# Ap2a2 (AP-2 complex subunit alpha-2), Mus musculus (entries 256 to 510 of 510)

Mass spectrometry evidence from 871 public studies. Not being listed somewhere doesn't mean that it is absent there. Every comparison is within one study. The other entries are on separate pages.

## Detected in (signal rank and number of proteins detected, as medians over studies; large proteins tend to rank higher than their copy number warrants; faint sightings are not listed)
* aortic arch — no. 890 of 1900 (2 studies, 500 to 1300)
* lung tumor-derived cells — no. 870 of 1800 (1 study)
* bEnd.3 cells — no. 1500 of 5300 (2 studies, 1000 to 2000)
* monocytic MDSCs — no. 890 of 1900 (1 study)
* Paneth cells — no. 1400 of 4600 (1 study)
* tibialis anterior muscle — no. 920 of 2000 (3 studies, 730 to 1300)
* spleen B cells — no. 1600 of 5900 (2 studies, 1500 to 1700)
* N9 microglia — no. 1700 of 6300 (1 study)
* primary myoblasts — no. 1500 of 5000 (2 studies, 770 to 2200)
* RAW264.7 cells — no. 1500 of 5100 (4 studies, 1100 to 2000)
* Paneth cells (Mus musculus with Salmonella enterica) — no. 1500 of 4600 (1 study)
* lens fiber cells — no. 1000 of 2300 (1 study)
* LM3 cells — no. 1700 of 5800 (1 study)
* soleus muscle — no. 1500 of 4500 (6 studies, 940 to 2000)
* intestinal villus — no. 710 of 1000 (1 study)
* natural killer cells — no. 1500 of 4600 (2 studies, 1300 to 1600)
* mini-oocytes — no. 1700 of 6000 (1 study)
* activated CD4+ T cells — no. 1500 of 4600 (2 studies, 1200 to 1900)
* forearm bone — no. 1800 of 6400 (1 study)
* EpH4 cells — no. 950 of 1800 (1 study)
* cochlea — no. 800 of 1300 (1 study)
* leukemia stem cells — no. 1700 of 6100 (2 studies, 1600 to 1900)
* CT26 cells — no. 1000 of 2100 (1 study)
* Hoxb8 progenitor cells — no. 1600 of 4800 (1 study)
* spinal cord stem cell cultures — no. 1600 of 4900 (1 study)
* prostate — no. 1300 of 3100 (2 studies, 1200 to 1300)
* embryo — no. 1700 of 5400 (2 studies, 640 to 2700)
* 1-cell embryo — no. 900 of 1500 (1 study)
* calvaria — no. 1600 of 4600 (1 study)
* cortical GFP-negative cells — no. 1400 of 3900 (2 studies, 620 to 2300)
* submandibular gland — no. 1400 of 3900 (1 study)
* skeletal muscle — no. 1400 of 3500 (14 studies, middle half 1100 to 1600)
* J774A.1 cells — no. 1800 of 5900 (1 study)
* sublingual gland — no. 1500 of 3900 (1 study)
* γδT17 cells — no. 1900 of 6100 (1 study)
* skeletal muscle fibers — no. 1000 of 1800 (1 study)
* metaphase II oocytes — no. 970 of 1600 (1 study)
* T-cell blasts — no. 1600 of 4100 (1 study)
* pelvis — no. 1900 of 6100 (1 study)
* 4-cell embryo — no. 900 of 1400 (1 study)
* bone marrow pro/pre-B cells — no. 1600 of 4200 (1 study)
* cancer-associated fibroblasts — no. 1800 of 5500 (1 study)
* femur — no. 2000 of 6200 (1 study)
* Pfa1 embryonic fibroblasts — no. 1100 of 1900 (1 study)
* BV-2 cells — no. 2000 of 6100 (4 studies, 1200 to 2400)
* activated T cells — no. 1200 of 2300 (1 study)
* naive CD8+ T cells — no. 1800 of 4700 (2 studies, 1700 to 1800)
* bone marrow-derived macrophages (Mus musculus with Mycobacterium avium) — no. 1200 of 2100 (1 study)
* full-grown oocytes — no. 1700 of 3800 (2 studies, 1100 to 2300)
* primary hepatocytes — no. 1900 of 4900 (2 studies, 1300 to 2600)
* sperm — no. 1900 of 4600 (2 studies, 1500 to 2200)
* mammary tumor cells — no. 1400 of 2700 (1 study)
* E0771 cells — no. 2200 of 6000 (1 study)
* splenic CD4+ T cells — no. 1200 of 1700 (1 study)
* round spermatids — no. 2200 of 6100 (2 studies, 2100 to 2400)
* immortalized bone marrow-derived macrophages — no. 1900 of 4400 (5 studies, 1000 to 2300)
* cerebrospinal fluid — no. 1400 of 2200 (3 studies, 1000 to 1500)
* preMegE bone marrow progenitors — no. 2000 of 4200 (1 study)
* oocytes and preimplantation embryos — no. 1600 of 2600 (1 study)
* hematopoietic progenitor cells — no. 2500 of 6600 (1 study)
* 2-cell embryo — no. 1500 of 2200 (1 study)
* quadriceps muscle — no. 1800 of 3100 (3 studies, 1400 to 2000)
* muscle-tendon junction — no. 1900 of 3400 (1 study)
* gastrocnemius muscle — no. 1900 of 3400 (5 studies, 430 to 2100)
* preCFU-E bone marrow progenitors — no. 2200 of 4400 (1 study)
* 8-cell embryo — no. 2100 of 3400 (2 studies, 930 to 3200)
* saliva — no. 1900 of 2700 (1 study)
* pre-B cells — no. 2000 of 3100 (1 study)
* BMA3.1A7 cells — no. 2700 of 5500 (1 study)
* oocytes — no. 2300 of 3700 (3 studies)
* morula — no. 2200 of 3300 (3 studies, 820 to 3200)
* marginal zone B cells — no. 2800 of 4900 (1 study)
* splenic marginal zone B cells — no. 2800 of 4900 (1 study)
* MII oocytes — no. 2900 of 5200 (2 studies, 2200 to 3600)
* mast cells — no. 3700 of 6600 (1 study)

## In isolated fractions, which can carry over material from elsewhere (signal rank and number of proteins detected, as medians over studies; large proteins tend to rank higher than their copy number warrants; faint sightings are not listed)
* brain, synaptic vesicles — no. 47 of 3100 (1 study)
* hippocampus, FACS-sorted mossy fiber synaptosomes — no. 52 of 2400 (1 study)
* hippocampus, cytosol — no. 110 of 7800 (1 study)
* cerebral cortex, synaptosomes — no. 100 of 6400 (2 studies, 94 to 110)
* cerebral cortex, cytosol — no. 130 of 8200 (1 study)
* brain, synaptoneurosomes — no. 98 of 4300 (1 study)
* striatum, synaptosomes — no. 160 of 7800 (1 study)
* brain, membranes — no. 120 of 3700 (4 studies, 99 to 340)
* cerebral cortex, synaptoneurosomes — no. 150 of 5500 (2 studies, 110 to 190)
* cortical neuron neurites, neurites — no. 150 of 4500 (1 study)
* cerebellum, synaptic membranes — no. 120 of 3000 (1 study)
* striatum synaptosomes, synaptosomes — no. 110 of 2500 (1 study)
* forebrain, integral membranes — no. 100 of 1900 (1 study)
* cerebral cortex, synaptic fraction — no. 100 of 1700 (1 study)
* hippocampus, synaptosomes — no. 170 of 3900 (6 studies, 74 to 350)
* prefrontal cortex, synaptic membranes — no. 150 of 3100 (1 study)
* kidney, extracted fraction — no. 130 of 2300 (1 study)
* hippocampus, P2 membrane fraction — no. 150 of 2900 (1 study)
* cerebral cortex, synaptic membranes — no. 98 of 1100 (1 study)
* splenic dendritic cells, plasma membrane — no. 120 of 1400 (1 study)
* hippocampus, synaptic membranes — no. 180 of 2900 (1 study)
* brain, synaptosomes — no. 140 of 1800 (1 study)
* brain, mitochondria — no. 180 of 2700 (2 studies, 130 to 230)
* embryonic fibroblasts, membranes — no. 210 of 3700 (1 study)
* forebrain excitatory neurons, nucleus — no. 180 of 2100 (1 study)
* synaptosomes — no. 190 of 2300 (2 studies, 160 to 220)
* lung, integral membranes — no. 180 of 2200 (1 study)
* retina, membranes — no. 210 of 2600 (2 studies)
* inferior colliculus, synaptosome-enriched P2 fraction — no. 280 of 4700 (1 study)
* C2C12 cells, nucleus — no. 310 of 5800 (1 study)
* cortical neuron soma, soma — no. 330 of 5800 (1 study)
* bone marrow-derived macrophages, phagosomes — no. 210 of 2100 (1 study)
* intestinal organoids, mitochondria — no. 240 of 2700 (1 study)
* striatum, extracellular vesicles — no. 130 of 790 (1 study)
* embryonic fibroblasts, chromatin gradient fraction 4 — no. 200 of 1900 (1 study)
* lung, extracellular vesicles — no. 250 of 2600 (1 study)
* retina outer nuclear layer, outer nuclear layer — no. 290 of 3200 (1 study)
* brain, pericentric heterochromatin — no. 280 of 2800 (1 study)
* epiblast stem cells, chromatin — no. 340 of 4000 (1 study)
* striatum, crude synaptosomes — no. 160 of 830 (1 study)
* striatum, synaptic membranes — no. 280 of 2700 (2 studies, 240 to 330)
* E0771 LM2 cells, plasma membrane — no. 320 of 3300 (1 study)
* small intestinal epithelial cells, membranes — no. 450 of 6400 (1 study)
* retina photoreceptor segments, photoreceptor segments — no. 310 of 3000 (1 study)
* striatum, synaptic mitochondria — no. 190 of 1000 (1 study)
* hippocampus, plaque penumbra 2 — no. 130 of 440 (1 study)
* GT1-7 cells, mitochondria — no. 360 of 3400 (1 study)
* COPI vesicles — no. 140 of 560 (1 study)
* GT1-7 cells, light organelle pellet — no. 360 of 3500 (1 study)
* cortical neurons, membranes — no. 270 of 1900 (1 study)
* TKE2 cells, extracellular vesicles — no. 210 of 1200 (1 study)
* kidney, integral membranes — no. 260 of 1700 (1 study)
* 9091 pancreatic cancer cells, culture medium — no. 330 of 2700 (1 study)
* cortical neurons, axons — no. 220 of 1100 (1 study)
* cerebellar neurons, axons — no. 220 of 1100 (1 study)
* brain, extracellular vesicles — no. 300 of 2100 (3 studies, 67 to 360)
* urinary bladder, integral membranes — no. 280 of 1800 (1 study)
* liver, cytoplasm — no. 540 of 6600 (1 study)
* liver, extracellular vesicles — no. 240 of 1400 (1 study)
* pancreas, soluble fraction — no. 450 of 4000 (1 study)
* cortical cultures, culture medium (Mus musculus with Human alphaherpesvirus 1) — no. 360 of 2600 (1 study)
* placenta, extracellular vesicles — no. 260 of 1200 (1 study)
* small intestine, extracellular vesicles — no. 220 of 900 (1 study)
* brain, myelin — no. 300 of 1600 (1 study)
* B16-F10 cells, protein aggregates — no. 290 of 1400 (1 study)
* early differentiated embryonic stem cells, chromatin — no. 510 of 4200 (1 study)
* spinal cord, insoluble fraction — no. 490 of 3800 (1 study)
* macrophages, ribosomes — no. 300 of 1400 (1 study)
* brain, nucleus — no. 450 of 3100 (1 study)
* spleen, integral membranes — no. 380 of 2200 (1 study)
* mesothelial cells, membranes — no. 640 of 6000 (1 study)
* embryonic fibroblasts, cytoplasm — no. 380 of 2000 (1 study)
* RAW264.7 cells, phagosomes — no. 440 of 2800 (1 study)
* embryonic fibroblasts, chromatin gradient fraction 2 — no. 370 of 1900 (1 study)
* lung, nuclear extract — no. 740 of 7400 (1 study)
* gonadal white adipocytes, culture medium — no. 720 of 6900 (1 study)
* embryonic stem cells, nuclear extract — no. 510 of 3200 (2 studies, 260 to 760)
* liver, post-nuclear supernatant — no. 560 of 3800 (1 study)
* SCLC cells, extracellular vesicles — no. 440 of 2300 (1 study)
* hepatic stellate cells, membranes — no. 580 of 3900 (1 study)
* heart, membranes — no. 580 of 3800 (2 studies, 520 to 640)
* lung, soluble fraction — no. 420 of 1900 (1 study)
* embryonic stem cells, cytosol — no. 560 of 3300 (1 study)
* primary myoblasts, cytoplasm — no. 620 of 3800 (1 study)
* lung, insoluble fraction — no. 440 of 2000 (1 study)
* pancreatic cancer cells, culture medium — no. 550 of 2800 (1 study)
* bone marrow, membranes — no. 980 of 8500 (1 study)
* brain microvessels, microvascular fragments — no. 1000 of 9100 (1 study)
* liver, extracellular matrix — no. 580 of 2800 (1 study)
* C2C12 cells, cytoplasm — no. 920 of 6900 (1 study)
* pluripotent stem cells, chromatin — no. 840 of 5600 (1 study)
* brain and spinal cord, myelin — no. 760 of 4400 (1 study)
* leptotene/zygotene spermatocytes, chromatin — no. 470 of 1700 (1 study)
* heart, mitochondria — no. 520 of 2000 (1 study)
* cortical cultures, culture medium — no. 580 of 2500 (1 study)
* dermal microvascular endothelial cells, extracellular vesicles — no. 680 of 3300 (1 study)
* bone marrow neutrophils, neutrophil extracellular traps — no. 810 of 4600 (1 study)
* liver, membranes — no. 730 of 3500 (1 study)
* liver, nuclear extract — no. 1000 of 6500 (1 study)
* J774 macrophages, light membranes — no. 730 of 3100 (1 study)
* bone marrow neutrophils, neutrophil extracellular traps (Mus musculus with SFTS virus) — no. 860 of 4200 (1 study)
* 8661 pancreatic cancer cells, culture medium — no. 690 of 2600 (1 study)
* frontal cortex, synaptosomes — no. 740 of 3000 (1 study)
* stem cells, chromatin — no. 950 of 4600 (1 study)
* iKras PDAC cells, OOPS organic phase — no. 730 of 2600 (1 study)
* liver, nucleus — no. 760 of 2800 (1 study)
* MH-S cells, extracellular vesicles — no. 980 of 4300 (1 study)
* T-cell blasts, exosomes — no. 880 of 3500 (1 study)
* astrocytes, culture medium — no. 890 of 3400 (1 study)
* embryonic stem cells, nucleus — no. 1100 of 5400 (2 studies, 680 to 1600)
* gastrocnemius muscle, soluble fraction — no. 1000 of 4300 (1 study)
* heart left ventricle, soluble fraction — no. 960 of 3800 (1 study)
* kidney, nuclear extract — no. 1400 of 7200 (1 study)
* embryonic stem cells, chromatin — no. 950 of 3500 (1 study)
* bone marrow, cytoplasm — no. 1500 of 7300 (1 study)
* small intestinal epithelial cells, cytosol — no. 1300 of 4900 (1 study)

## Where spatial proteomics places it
* plasma membrane — cortical neurons, primary neurons, liver

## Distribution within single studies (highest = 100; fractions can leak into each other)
* blastocyst 100, morula 15, 1-cell embryo 10, 4-cell embryo 8, down to 2-cell embryo 5
* left atrium 100, right atrium 98, right ventricle 65, left ventricle 50
* brain 100, liver 47, kidney 42
* blastocyst 100, morula 28, 8-cell embryo 25, MII oocytes 19, down to late 1-cell embryo 16
* tendon 100, muscle-tendon junction 31, skeletal muscle 21
* brain 100, liver 42, kidney 41
* brain 100, lung 46, spleen 37, bone marrow 31, down to heart 7
* dorsal spinal cord 100, sciatic nerve 85, dorsal root ganglion 59, paw skin 36
* fractions of neural stem cells: nucleus 100, whole 56, cytosol 41
* fractions of 4T1 cells: motile vesicles 100, blebbisomes 87, large extracellular vesicles 59, 2800 g pellet 50, down to small extracellular vesicles 41

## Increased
* angiotensin II infusion vs saline [aorta segments of adult male Ldlr-/- mice]: 1.7-fold (n=48)
* blastocyst vs full-grown oocyte [blastocysts from C57BL/6J female x PWK/PhJ male mice, cultured in vitro from 8-cell embryos vs full-grown oocytes of C57BL/6J female mice]: 7.7-fold (n=2)
* 4 weeks vs 1 week of age [brain of C57BL/6J mice]: 1.8-fold (n=9)
* day 4 neutrophils vs day 0 progenitors, control cells [neutrophils differentiated from mouse Hoxb8 cells for 4 days vs mouse Hoxb8 cell-derived progenitors, before differentiation]: 2.8-fold (n=3)
* differentiated enterocyte-like state (Wnt inhibition with IWP-2) vs crypt-like state (Wnt stimulation with CHIR99021) [mini-gut organoids grown from mouse Lgr5+ intestinal stem cells in Matrigel]: 2.1-fold (n=3)
* differentiated (Wnt inhibition, IWP-2) vs crypt-like (Wnt stimulation, CHIR99021) [mini-gut organoids grown in Matrigel from mouse Lgr5+ intestinal stem cells]: 2.1-fold (n=3)
* AML1-ETO-driven vs MLL-AF9-driven leukemia [leukemia stem cell-enriched GFP+Kit+ bone marrow cells from mice transplanted with LSK cells transduced with an oncogene]: 2-fold (n=4)
* lorlatinib vs DMSO [mouse lung tumor-derived cells expressing Eml4-Alk variant 1]: 2.2-fold (n=4)
* IgE, IL-4 and IL-33 vs untreated [cultured primary mouse mast cells]: 1.7-fold (n=4)
* day 21 vs day 7 of osteogenic differentiation [matrix vesicles isolated from extracellular matrix of MC3T3-E1 mouse osteoblast cultures]: 1.3-fold (n=3)
* 4F mini-oocytes (day 21) vs in vivo fully grown oocytes [oocyte-like cells (mini-oocytes) induced in culture from mouse embryonic stem cells vs fully grown oocytes collected from ovaries of mice]: 2.3-fold (n=3)
* 8F mini-oocytes (day 21) vs in vivo fully grown oocytes [oocyte-like cells (mini-oocytes) induced in culture from mouse embryonic stem cells vs fully grown oocytes collected from ovaries of mice]: 3.1-fold (n=3)
* round spermatids vs late diplotene spermatocytes [sorted male germ cells from mouse testis]: 1.7-fold (n=3)
* human aromatase overexpression (AROM+) vs wild type [testis of 11-month-old male mice]: 2.5-fold (n=3)

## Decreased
* low-quality vs standard-quality feeder layer, medium at 6 h [conditioned medium of lethally irradiated mouse 3T3-J2 fibroblast feeder cells]: quantified only in SQ 6 h (n=3)
* LPS + IL-4 stimulation vs naive [primary B cells from mouse lymph nodes, activated in culture]: 1.5-fold (n=3)
* activated vs naive [primary B cells from mouse lymph nodes]: 1.5-fold (n=3)
* Clpp knockout plus Lonp1 knockdown vs control [immortalized mouse embryonic fibroblasts]: 1.6-fold (n=3)
* DEN-induced tumor vs nontumor tissue of DEN-treated mice [mitochondria isolated from liver of adult C3H/HeJ mice]: 1.6-fold (n=9)
* valinomycin vs vehicle [mouse NIH-3T3 fibroblasts]: quantified only in DMSO control (n=3)
* IFN-γ activation vs resting [phagosomes isolated from RAW264.7 mouse macrophages]: 2.5-fold (n=3)
* activated (CD11a-positive) vs control (CD11a-negative) CD4+ T cells, in wild-type mice [flow-sorted splenic CD4+ T cells from Plasmodium chabaudi-infected mice at day 6 of infection]: 1.7-fold (n=3)

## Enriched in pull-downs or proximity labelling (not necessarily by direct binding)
* FLAG-C18ORF25 pull-down vs FLAG-GFP alone, basal state [anti-FLAG pull-downs from mouse C2C12 myotubes expressing FLAG-C18ORF25 vs anti-FLAG pull-downs from mouse C2C12 myotubes expressing FLAG-GFP]: 4.3-fold (n=4)
* FLAG-REPS1 pull-down vs FLAG-control pull-down [anti-FLAG pull-downs from differentiated mouse C2C12 myotubes]: 2.9-fold (n=6)
* AP-2 alpha immunoprecipitation vs control IgG immunoprecipitation [anti-AP-2 alpha and control IgG immunoprecipitates from cerebellum of 8-week-old wild-type mice]: 33-fold (n=4)
* anti-14-3-3θ pull-down vs rabbit IgG pull-down in Cre control mice [anti-14-3-3θ pull-downs from cortex of 3-month-old mice vs rabbit IgG control pull-downs from cortex of 3-month-old mice]: 8.3-fold (n=12)
* alpha-adducin pull-down vs control IgG [co-immunoprecipitates from cultured mouse hippocampal neurons (DIV 20)]: quantified only in adducin bait (n=2)
* AP-2α pull-down vs control IgG [anti-AP-2α pull-downs from embryonic mouse telencephalon (cortex) lysates vs anti-IgG pull-downs from embryonic mouse telencephalon (cortex) lysates]: 2.7-fold (n=5)
* Klf2 pull-down vs control pull-down [nuclear extracts of mouse embryonic stem cells incubated with beads]: 2.9-fold (n=2, technical repeats)
* FLAG-Eif4a2 isoform 1 pull-down vs empty FLAG vector [anti-FLAG pull-downs from Eif4a2-knockout mouse embryonic stem cells]: 20-fold (n=3)
* FLAG-Eif4a2 PTC pull-down vs empty FLAG vector [anti-FLAG pull-downs from Eif4a2-knockout mouse embryonic stem cells]: 2.5-fold (n=3)
* anti-PER2 immunoprecipitation vs IgG control, wild-type extract [immunoprecipitates from liver nuclear extracts of mice]: quantified only in PER2 IP wild-type (n=2)
* anti-PER2 immunoprecipitation from wild-type vs Per1/2 knockout extract [immunoprecipitates from liver nuclear extracts of mice]: quantified only in PER2 IP wild-type (n=2)
* wild-type Cplx4 peptide pull-down vs SNARE-binding-deficient mutant Cplx4 peptide pull-down [Cplx4 peptide affinity purifications from detergent extracts of adult mouse retina]: 3.3-fold (n=6, technical repeats)

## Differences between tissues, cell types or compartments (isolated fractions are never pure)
* MoVes vs small EVs [extracellular vesicles from mouse 4T1 breast cancer cells]: 2.7-fold higher (n=3)
* brain capillary fraction vs whole brain lysate [Mus musculus]: 2.8-fold lower (n=4)
* isolated brain endothelial cells vs full brain tissue [Mus musculus]: 2.7-fold lower (n=4)
* GFP-positive interneurons vs GFP-negative cells, both sham [Mus musculus]: 2.1-fold higher (n=6)
* dorsal spinal cord vs dorsal root ganglia [Mus musculus]: 1.7-fold higher (n=6)
* kidney vs brain [Mus musculus]: 2.4-fold lower (n=2)
* kidney vs brain [Mus musculus]: 2.5-fold lower (n=2)
* left atrium vs left ventricle [heart tissue of mice]: 1.8-fold higher (n=3)
* liver vs kidney [Mus musculus]: 1.4-fold lower (n=4)
* liver vs brain [Mus musculus]: 2.1-fold lower (n=2)
* liver vs brain [Mus musculus]: 2.4-fold lower (n=2)
* lung vs liver [Mus musculus membranes]: 1.7-fold higher (n=3)
* nucleus vs whole cell input [mouse neural stem cells]: 1.8-fold higher (n=4)
* nucleus vs cytosol [mouse neural stem cells]: 2.4-fold higher (n=4)
* right atrium vs right ventricle [heart tissue of mice]: 1.5-fold higher (n=3)
* epithelial cell-enriched fraction vs whole jejunum tissue [Mus musculus]: 1.7-fold higher (n=9)
* exosomes vs parental cell lysate [Mus musculus T-cell blasts]: 2.6-fold higher (n=3)
* tendon vs central muscle [soleus muscle of mice, dissected into parts]: 4.9-fold higher (n=4)
* tendon vs muscle-tendon junction [soleus muscle of mice, dissected into parts]: 3.1-fold higher (n=4)